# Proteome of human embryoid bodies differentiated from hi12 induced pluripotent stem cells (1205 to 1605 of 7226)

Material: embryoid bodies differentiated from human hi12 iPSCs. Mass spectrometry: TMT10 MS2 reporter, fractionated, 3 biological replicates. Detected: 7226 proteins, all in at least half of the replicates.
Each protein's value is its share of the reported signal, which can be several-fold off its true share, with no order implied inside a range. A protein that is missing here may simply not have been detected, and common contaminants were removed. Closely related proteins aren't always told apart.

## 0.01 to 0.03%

| Gene name | Protein name |
| --- | --- |
| ABCD3 | ATP-binding cassette sub-family D member 3 |
| ABCF3 | ATP-binding cassette sub-family F member 3 |
| ACO1 | Cytoplasmic aconitate hydratase |
| ADRM1 | Proteasomal ubiquitin receptor ADRM1 |
| AGL | Glycogen debranching enzyme |
| AGO2 | Protein argonaute-2 |
| AHSA1 | Activator of 90 kDa heat shock protein ATPase homolog 1 |
| AIF1L | Allograft inflammatory factor 1-like |
| AIMP2 | Aminoacyl tRNA synthase complex-interacting multifunctional protein 2 |
| AKAP17A | A-kinase anchor protein 17A |
| AKAP8 | A-kinase anchor protein 8 |
| AKR1B1 | Aldo-keto reductase family 1 member B1 |
| ALDH1A1 | Aldehyde dehydrogenase 1A1 |
| ALDH1B1 | Aldehyde dehydrogenase X, mitochondrial |
| ALDH2 | Aldehyde dehydrogenase, mitochondrial |
| ALDH3A2 | Aldehyde dehydrogenase family 3 member A2 |
| ALYREF | Aly/REF export factor |
| AMPD2 | AMP deaminase 2 |
| ANAPC7 | Anaphase-promoting complex subunit 7 |
| ANKHD1 | Ankyrin repeat and KH domain-containing protein 1 |
| ANP32B | Acidic leucine-rich nuclear phosphoprotein 32 family member B |
| AP1G1 | AP-1 complex subunit gamma-1 |
| AP3D1 | AP-3 complex subunit delta-1 |
| ARHGEF1 | Rho guanine nucleotide exchange factor 1 |
| ARL3 | ADP-ribosylation factor-like protein 3 |
| ARMC6 | Armadillo repeat-containing protein 6 |
| ARPC2 | Actin-related protein 2/3 complex subunit 2 |
| ASS1 | Argininosuccinate synthase |
| ATP13A1 | Endoplasmic reticulum transmembrane helix translocase |
| ATP5PD | ATP synthase peripheral stalk subunit d, mitochondrial |
| ATP5PO | ATP synthase peripheral stalk subunit OSCP, mitochondrial |
| ATP6V1B2 | V-type proton ATPase subunit B, brain isoform |
| ATXN2 | Ataxin-2 |
| BAG2 | BAG family molecular chaperone regulator 2 |
| BANF1 | Barrier-to-autointegration factor |
| BAZ1A | Bromodomain adjacent to zinc finger domain protein 1A |
| BCAS2 | Pre-mRNA-splicing factor SPF27 |
| BCAT1 | Branched-chain-amino-acid aminotransferase, cytosolic |
| BOP1 | Ribosome biogenesis protein BOP1 |
| BRD7 | Bromodomain-containing protein 7 |
| BTF3 | Transcription factor BTF3 |
| C11orf98 | Uncharacterized protein C11orf98 |
| CAB39 | Calcium-binding protein 39 |
| CAMSAP1 | Calmodulin-regulated spectrin-associated protein 1 |
| CAP2 | Adenylyl cyclase-associated protein 2 |
| CAPN1 | Calpain-1 catalytic subunit |
| CAPZA1 | F-actin-capping protein subunit alpha-1 |
| CARS1 | Cysteine--tRNA ligase, cytoplasmic |
| CBX1 | Chromobox protein homolog 1 |
| CCDC6 | Coiled-coil domain-containing protein 6 |
| CD2AP | CD2-associated protein |
| CD2BP2 | CD2 antigen cytoplasmic tail-binding protein 2 |
| CDC42 | Cell division control protein 42 homolog |
| CDK1 | Cyclin-dependent kinase 1 |
| CDKN2AIP | CDKN2A-interacting protein |
| CENPH | Centromere protein H |
| CEP290 | Centrosomal protein of 290 kDa |
| CIRBP | Cold-inducible RNA-binding protein |
| CLIC1 | Chloride intracellular channel protein 1 |
| CLIP2 | CAP-Gly domain-containing linker protein 2 |
| CNOT3 | CCR4-NOT transcription complex subunit 3 |
| CNPY2 | Canopy FGF signaling regulator 2 |
| COG4 | Conserved oligomeric Golgi complex subunit 4 |
| COL6A1 | Collagen alpha-1(VI) chain |
| COLGALT1 | Procollagen galactosyltransferase 1 |
| COPB1 | Coatomer subunit beta |
| COPS3 | COP9 signalosome complex subunit 3 |
| COPS4 | COP9 signalosome complex subunit 4 |
| CORO7 | Coronin-7 |
| COX4I1 | Cytochrome c oxidase subunit 4 isoform 1, mitochondrial |
| CPD | Carboxypeptidase D |
| CPNE1 | Copine-1 |
| CPNE3 | Copine-3 |
| CPS1 | Carbamoyl-phosphate synthase [ammonia], mitochondrial |
| CPSF7 | Cleavage and polyadenylation specificity factor subunit 7 |
| CREBBP | CREB-binding protein |
| CSRP2 | Cysteine and glycine-rich protein 2 |
| CSTF1 | Cleavage stimulation factor subunit 1 |
| CTR9 | RNA polymerase-associated protein CTR9 homolog |
| CUX1 | Homeobox protein cut-like 1 |
| CWC15 | Spliceosome-associated protein CWC15 homolog |
| CXADR | Coxsackievirus and adenovirus receptor |
| CYFIP1 | Cytoplasmic FMR1-interacting protein 1 |
| CYRIB | CYFIP-related Rac1 interactor B |
| CZIB | CXXC motif containing zinc binding protein |
| DBNL | Drebrin-like protein |
| DCAF7 | DDB1- and CUL4-associated factor 7 |
| DDX24 | ATP-dependent RNA helicase DDX24 |
| DDX47 | Probable ATP-dependent RNA helicase DDX47 |
| DDX54 | ATP-dependent RNA helicase DDX54 |
| DDX6 | Probable ATP-dependent RNA helicase DDX6 |
| DFFA | DNA fragmentation factor subunit alpha |
| DHFR | Dihydrofolate reductase |
| DHX38 | Pre-mRNA-splicing factor ATP-dependent RNA helicase PRP16 |
| DICER1 | Endoribonuclease Dicer |
| DKC1 | H/ACA ribonucleoprotein complex subunit DKC1 |
| DLAT | Dihydrolipoyllysine-residue acetyltransferase component of pyruvate dehydrogenase complex, mitochondrial |
| DLGAP4 | Disks large-associated protein 4 |
| DNAAF5 | Dynein axonemal assembly factor 5 |
| DNAJC10 | DnaJ homolog subfamily C member 10 |
| DNAJC13 | DnaJ homolog subfamily C member 13 |
| DNAJC2 | DnaJ homolog subfamily C member 2 |
| DNMT3B | DNA (cytosine-5)-methyltransferase 3B |
| DOCK7 | Dedicator of cytokinesis protein 7 |
| DPYSL4 | Dihydropyrimidinase-related protein 4 |
| DSG2 | Desmoglein-2 |
| DTYMK | Thymidylate kinase |
| DYNC1I2 | Cytoplasmic dynein 1 intermediate chain 2 |
| DYNC1LI1 | Cytoplasmic dynein 1 light intermediate chain 1 |
| EHMT1 | [histone H3]-lysine(9) N-methyltransferase |
| EIF1AX | Eukaryotic translation initiation factor 1A, X-chromosomal |
| EIF2B4 | Translation initiation factor eIF2B subunit delta |
| EIF3G | Eukaryotic translation initiation factor 3 subunit G |
| EIF4ENIF1 | Eukaryotic translation initiation factor 4E transporter |
| EIF5A/EIF5AL1 | Eukaryotic translation initiation factor 5A-1 |
| ELMO2 | Engulfment and cell motility protein 2 |
| EML1 | Echinoderm microtubule-associated protein-like 1 |
| EPHA4 | Ephrin type-A receptor 4 |
| EPS15L1 | Epidermal growth factor receptor substrate 15-like 1 |
| ETFB | Electron transfer flavoprotein subunit beta |
| EXOC1 | Exocyst complex component 1 |
| EXOSC8 | Exosome complex component RRP43 |
| EXOSC9 | Exosome complex component RRP45 |
| FAM98B | Protein FAM98B |
| FANCD2 | Fanconi anemia group D2 protein |
| FIP1L1 |  |
| FLII | Protein flightless-1 homolog |
| FMNL2 | Formin-like protein 2 |
| FRG1 | Protein FRG1 |
| FTSJ3 | pre-rRNA 2'-O-ribose RNA methyltransferase FTSJ3 |
| GALNT1 | Polypeptide N-acetylgalactosaminyltransferase 1 |
| GALNT2 | Polypeptide N-acetylgalactosaminyltransferase 2 |
| GAP43 | Neuromodulin |
| GBF1 | Golgi-specific brefeldin A-resistance guanine nucleotide exchange factor 1 |
| GCC1 | GRIP and coiled-coil domain-containing protein 1 |
| GCLC | Glutamate--cysteine ligase catalytic subunit |
| GFM1 | Elongation factor G, mitochondrial |
| GINS4 | DNA replication complex GINS protein SLD5 |
| GLO1 | Lactoylglutathione lyase |
| GNAI2 | Guanine nucleotide-binding protein G(i) subunit alpha-2 |
| GOLGA5 | Golgin subfamily A member 5 |
| GOLM1 | Golgi membrane protein 1 |
| GOT1 | Aspartate aminotransferase, cytoplasmic |
| GPHN | Gephyrin |
| GPS1 | COP9 signalosome complex subunit 1 |
| GRPEL1 | GrpE protein homolog 1, mitochondrial |
| GSN | Gelsolin |
| GSR | Glutathione reductase, mitochondrial |
| HACL1 | 2-hydroxyacyl-CoA lyase 1 |
| HADHB | Trifunctional enzyme subunit beta, mitochondrial |
| HAT1 | Histone acetyltransferase type B catalytic subunit |
| HBS1L | HBS1-like protein |
| HERC2 | E3 ubiquitin-protein ligase HERC2 |
| HMG20A | High mobility group protein 20A |
| HMGA1 | High mobility group protein HMG-I/HMG-Y |
| HMGA2 | High mobility group protein HMGI-C |
| HNRNPLL | Heterogeneous nuclear ribonucleoprotein L-like |
| HTT | Huntingtin |
| IDE | Insulin-degrading enzyme |
| IDI1 | Isopentenyl-diphosphate Delta-isomerase 1 |
| IFT81 | Intraflagellar transport protein 81 homolog |
| IKBKG | NF-kappa-B essential modulator |
| ILK | Scaffold protein ILK |
| INTS13 | Integrator complex subunit 13 |
| IPO7 | Importin-7 |
| IQGAP2 | Ras GTPase-activating-like protein IQGAP2 |
| IRGQ | Immunity-related GTPase family Q protein |
| IVD | Isovaleryl-CoA dehydrogenase, mitochondrial |
| IVNS1ABP | Influenza virus NS1A-binding protein |
| JPT2 | Jupiter microtubule associated homolog 2 |
| KIF14 | Kinesin-like protein KIF14 |
| KIF20B | Kinesin-like protein KIF20B |
| KIN | DNA/RNA-binding protein KIN17 |
| KLC2 | Kinesin light chain 2 |
| KMT2A | Histone-lysine N-methyltransferase 2A |
| KNTC1 | Kinetochore-associated protein 1 |
| LAMB2 | Laminin subunit beta-2 |
| LARP4 | La-related protein 4 |
| LAS1L | Ribosomal biogenesis protein LAS1L |
| LRBA | Lipopolysaccharide-responsive and beige-like anchor protein |
| LRRC59 | Leucine-rich repeat-containing protein 59 |
| LRRFIP1 | Leucine-rich repeat flightless-interacting protein 1 |
| LSM4 | U6 snRNA-associated Sm-like protein LSm4 |
| LSS | Lanosterol synthase |
| LZTFL1 | Leucine zipper transcription factor-like protein 1 |
| MACROH2A1 | Core histone macro-H2A.1 |
| MAGI1 | Membrane-associated guanylate kinase, WW and PDZ domain-containing protein 1 |
| MAGOH | Protein mago nashi homolog |
| MARCKSL1 | MARCKS-related protein |
| MCMBP | Mini-chromosome maintenance complex-binding protein |
| MED1 | Mediator of RNA polymerase II transcription subunit 1 |
| METTL13 | eEF1A lysine and N-terminal methyltransferase |
| MFAP1 | Microfibrillar-associated protein 1 |
| MGA | MAX gene-associated protein |
| MLEC | Malectin |
| MMUT | Methylmalonyl-CoA mutase, mitochondrial |
| MOGS | Mannosyl-oligosaccharide glucosidase |
| MPDZ | Multiple PDZ domain protein |
| MPHOSPH10 | U3 small nucleolar ribonucleoprotein protein MPP10 |
| MPST | 3-mercaptopyruvate sulfurtransferase |
| MRPL39 | Large ribosomal subunit protein mL39 |
| MRPS5 | Small ribosomal subunit protein uS5m |
| MRPS9 | Small ribosomal subunit protein uS9m |
| MRTO4 | mRNA turnover protein 4 homolog |
| MSH3 | DNA mismatch repair protein Msh3 |
| MTCL1 | Microtubule cross-linking factor 1 |
| MTCL2 | Microtubule cross-linking factor 2 |
| MYCBP2 | E3 ubiquitin-protein ligase MYCBP2 |
| MYL12A/MYL12B | Myosin regulatory light chain 12A |
| MYO5A | Unconventional myosin-Va |
| NAA35 | N-alpha-acetyltransferase 35, NatC auxiliary subunit |
| NAA50 | N-alpha-acetyltransferase 50 |
| NAPA | Alpha-soluble NSF attachment protein |
| NAPG | Gamma-soluble NSF attachment protein |
| NCAM1 | Neural cell adhesion molecule 1 |
| NCAPG | Condensin complex subunit 3 |
| NEK9 | Serine/threonine-protein kinase Nek9 |
| NELFA | Negative elongation factor A |
| NELFE | Negative elongation factor E |
| NEMF | Ribosome quality control complex subunit NEMF |
| NIPSNAP1 | Protein NipSnap homolog 1 |
| NMT1 | Glycylpeptide N-tetradecanoyltransferase 1 |
| NOSIP | Nitric oxide synthase-interacting protein |
| NPLOC4 | Nuclear protein localization protein 4 homolog |
| NUCKS1 | Nuclear ubiquitous casein and cyclin-dependent kinase substrate 1 |
| NUDT21 | Cleavage and polyadenylation specificity factor subunit 5 |
| NUFIP2 | FMR1-interacting protein NUFIP2 |
| NUP160 | Nuclear pore complex protein Nup160 |
| OSBP | Oxysterol-binding protein 1 |
| P3H1 | Prolyl 3-hydroxylase 1 |
| P4HA1 | Prolyl 4-hydroxylase subunit alpha-1 |
| PAFAH1B3 | Platelet-activating factor acetylhydrolase IB subunit alpha1 |
| PALM2AKAP2 | PALM2-AKAP2 fusion protein |
| PAWR | PRKC apoptosis WT1 regulator protein |
| PC | Pyruvate carboxylase, mitochondrial |
| PCF11 | Pre-mRNA cleavage complex 2 protein Pcf11 |
| PCK2 | Phosphoenolpyruvate carboxykinase [GTP], mitochondrial |
| PCYT1A | Choline-phosphate cytidylyltransferase A |
| PDAP1 | 28 kDa heat- and acid-stable phosphoprotein |
| PDLIM1 | PDZ and LIM domain protein 1 |
| PEBP1 | Phosphatidylethanolamine-binding protein 1 |
| PEPD | Xaa-Pro dipeptidase |
| PFDN5 | Prefoldin subunit 5 |
| PGLS | 6-phosphogluconolactonase |
| PGM2 | Phosphopentomutase |
| PHLDB1 | Pleckstrin homology-like domain family B member 1 |
| PHPT1 | 14 kDa phosphohistidine phosphatase |
| PITPNB | Phosphatidylinositol transfer protein beta isoform |
| PITRM1 | Presequence protease, mitochondrial |
| PLIN3 | Perilipin-3 |
| PLPBP | Pyridoxal phosphate homeostasis protein |
| PLXNB2 | Plexin-B2 |
| PML | Protein PML |
| PMPCA | Mitochondrial-processing peptidase subunit alpha |
| PMVK | Phosphomevalonate kinase |
| PNISR | Arginine/serine-rich protein PNISR |
| POGZ | Pogo transposable element with ZNF domain |
| POLR1A | DNA-directed RNA polymerase I subunit RPA1 |
| POLR3A | DNA-directed RNA polymerase III subunit RPC1 |
| POLR3B | DNA-directed RNA polymerase III subunit RPC2 |
| POP1 | Ribonucleases P/MRP protein subunit POP1 |
| PPAN | Suppressor of SWI4 1 homolog |
| PPIE | Peptidyl-prolyl cis-trans isomerase E |
| PPIH | Peptidyl-prolyl cis-trans isomerase H |
| PPP1CA | Serine/threonine-protein phosphatase PP1-alpha catalytic subunit |
| PPP1R10 | Serine/threonine-protein phosphatase 1 regulatory subunit 10 |
| PPP6C | Serine/threonine-protein phosphatase 6 catalytic subunit |
| PPP6R3 | Serine/threonine-protein phosphatase 6 regulatory subunit 3 |
| PRDX6 | Peroxiredoxin-6 |
| PRIM2 | DNA primase large subunit |
| PRKAR1A | cAMP-dependent protein kinase type I-alpha regulatory subunit |
| PRKAR2A | cAMP-dependent protein kinase type II-alpha regulatory subunit |
| PRKRA | Interferon-inducible double-stranded RNA-dependent protein kinase activator A |
| PRMT1 | Protein arginine N-methyltransferase 1 |
| PRPF31 | U4/U6 small nuclear ribonucleoprotein Prp31 |
| PSMA2 | Proteasome subunit alpha type-2 |
| PSMA7 | Proteasome subunit alpha type-7 |
| PSMB7 | Proteasome subunit beta type-7 |
| PSMD4 | 26S proteasome non-ATPase regulatory subunit 4 |
| PSME3 | Proteasome activator complex subunit 3 |
| PSME3IP1 | PSME3-interacting protein |
| PSME4 | Proteasome activator complex subunit 4 |
| PTGES3 | Prostaglandin E synthase 3 |
| PWP2 | Periodic tryptophan protein 2 homolog |
| QKI | KH domain-containing RNA-binding protein QKI |
| RAB18 | Ras-related protein Rab-18 |
| RAB34 | Ras-related protein Rab-34 |
| RAB3GAP1 | Rab3 GTPase-activating protein catalytic subunit |
| RAB7A | Ras-related protein Rab-7a |
| RABGAP1 | Rab GTPase-activating protein 1 |
| RAD21 | Double-strand-break repair protein rad21 homolog |
| RAE1 | mRNA export factor RAE1 |
| RALBP1 | RalA-binding protein 1 |
| RBM15 | RNA-binding protein 15 |
| RBM39 | RNA-binding protein 39 |
| RFC2 | Replication factor C subunit 2 |
| RIOK1 | Serine/threonine-protein kinase RIO1 |
| RNF214 | RING finger protein 214 |
| RNPEP | Aminopeptidase B |
| RPF2 | Ribosome production factor 2 homolog |
| RPL15 | Large ribosomal subunit protein eL15 |
| RPL19 | Large ribosomal subunit protein eL19 |
| RPL22 | Large ribosomal subunit protein eL22 |
| RPL23 | Large ribosomal subunit protein uL14 |
| RPL27 | Large ribosomal subunit protein eL27 |
| RPL31 | Large ribosomal subunit protein eL31 |
| RPL35 | Large ribosomal subunit protein uL29 |
| RPL37 | Large ribosomal subunit protein eL37 |
| RPL8 | Large ribosomal subunit protein uL2 |
| RPLP0/RPLP0P6 | Large ribosomal subunit protein uL10 |
| RPLP2 | Large ribosomal subunit protein P2 |
| RPRD1B | Regulation of nuclear pre-mRNA domain-containing protein 1B |
| RPRD2 | Regulation of nuclear pre-mRNA domain-containing protein 2 |
| RPS21 | Small ribosomal subunit protein eS21 |
| RPS28 | Small ribosomal subunit protein eS28 |
| RRM2 | Ribonucleoside-diphosphate reductase subunit M2 |
| RRP1 | Ribosomal RNA processing protein 1 homolog A |
| RRP9 | U3 small nucleolar RNA-interacting protein 2 |
| SAAL1 | Protein SAAL1 |
| SBDS | Ribosome maturation protein SBDS |
| SCRN1 | Secernin-1 |
| SDAD1 | Protein SDA1 homolog |
| SEC16A | Protein transport protein Sec16A |
| SEC23B | Protein transport protein Sec23B |
| SEC24D | Protein transport protein Sec24D |
| SEH1L | Nucleoporin SEH1 |
| SETD2 | Histone-lysine N-methyltransferase SETD2 |
| SETDB1 | Histone-lysine N-methyltransferase SETDB1 |
| SETX | Probable helicase senataxin |
| SF3A2 | Splicing factor 3A subunit 2 |
| SFXN1 | Sideroflexin-1 |
| SHROOM2 | Protein Shroom2 |
| SLC2A1 | Solute carrier family 2, facilitated glucose transporter member 1 |
| SLMAP | Sarcolemmal membrane-associated protein |
| SMARCB1 | SWI/SNF-related matrix-associated actin-dependent regulator of chromatin subfamily B member 1 |
| SMARCE1 | SWI/SNF-related matrix-associated actin-dependent regulator of chromatin subfamily E member 1 |
| SMG6 | Telomerase-binding protein EST1A |
| SNAP23 | Synaptosomal-associated protein 23 |
| SNCA | Alpha-synuclein |
| SNRPA | U1 small nuclear ribonucleoprotein A |
| SNRPB2 | U2 small nuclear ribonucleoprotein B'' |
| SNRPD3 | Small nuclear ribonucleoprotein Sm D3 |
| SNX1 | Sorting nexin-1 |
| SPARC | SPARC |
| SPECC1 | Cytospin-B |
| SPTLC1 | Serine palmitoyltransferase 1 |
| SRGAP2/SRGAP2B | SLIT-ROBO Rho GTPase-activating protein 2 |
| SRP9 | Signal recognition particle 9 kDa protein |
| SRPRA | Signal recognition particle receptor subunit alpha |
| SRSF4 | Serine/arginine-rich splicing factor 4 |
| SSBP1 | Single-stranded DNA-binding protein, mitochondrial |
| SUGP2 | SURP and G-patch domain-containing protein 2 |
| SURF6 | Surfeit locus protein 6 |
| TAX1BP1 | Tax1-binding protein 1 |
| TBCC | Tubulin-specific chaperone C |
| TBL3 | Transducin beta-like protein 3 |
| TGM2 | Protein-glutamine gamma-glutamyltransferase 2 |
| THUMPD1 | THUMP domain-containing protein 1 |
| TLE1 | Transducin-like enhancer protein 1 |
| TMOD3 | Tropomodulin-3 |
| TMSB15B/TMSB15A | Thymosin beta-15B |
| TNRC6B | Trinucleotide repeat-containing gene 6B protein |
| TOMM34 | Mitochondrial import receptor subunit TOM34 |
| TRMT10C | tRNA methyltransferase 10 homolog C |
| TRMT5 | tRNA (guanine(37)-N(1))-methyltransferase |
| TTC1 | Tetratricopeptide repeat protein 1 |
| TTC27 | Tetratricopeptide repeat protein 27 |
| TTK | Dual specificity protein kinase TTK |
| TUBB | Tubulin beta chain |
| TXNDC5 | Thioredoxin domain-containing protein 5 |
| TXNRD1 | Thioredoxin reductase 1, cytoplasmic |
| UBAP2 | Ubiquitin-associated protein 2 |
| UBE2L3/UBE2L5 | Ubiquitin-conjugating enzyme E2 L3 |
| UBE2V1 | Ubiquitin-conjugating enzyme E2 variant 1 |
| UBE3A | Ubiquitin-protein ligase E3A |
| UPF2 | Regulator of nonsense transcripts 2 |
| UQCRC2 | Cytochrome b-c1 complex subunit 2, mitochondrial |
| USP11 | Ubiquitin carboxyl-terminal hydrolase 11 |
| USP39 | Ubiquitin carboxyl-terminal hydrolase 39 |
| USP47 | Ubiquitin carboxyl-terminal hydrolase 47 |
| USP8 | Ubiquitin carboxyl-terminal hydrolase 8 |
| VAPB | Vesicle-associated membrane protein-associated protein B/C |
| VASP | Vasodilator-stimulated phosphoprotein |
| VDAC2 | Non-selective voltage-gated ion channel VDAC2 |
| VPS13C | Intermembrane lipid transfer protein VPS13C |
| WARS1 | Tryptophan--tRNA ligase, cytoplasmic |
| WASHC2C | WASH complex subunit 2C |
| WDR70 | WD repeat-containing protein 70 |
| WNT8B | Protein Wnt-8b |
| XAB2 | Pre-mRNA-splicing factor SYF1 |
| XPC | DNA repair protein complementing XP-C cells |
| YME1L1 | ATP-dependent zinc metalloprotease YME1L1 |
| YTHDC2 | 3'-5' RNA helicase YTHDC2 |
| ZC3H7A | Zinc finger CCCH domain-containing protein 7A |
| ZC3H7B | Zinc finger CCCH domain-containing protein 7B |
| ZMAT2 | Zinc finger matrin-type protein 2 |
| ZMPSTE24 | CAAX prenyl protease 1 homolog |
| ZNF217 | Zinc finger protein 217 |
| ZNF48 | Zinc finger protein 48 |
| ZPR1 | Zinc finger protein ZPR1 |
| ZYX | Zyxin |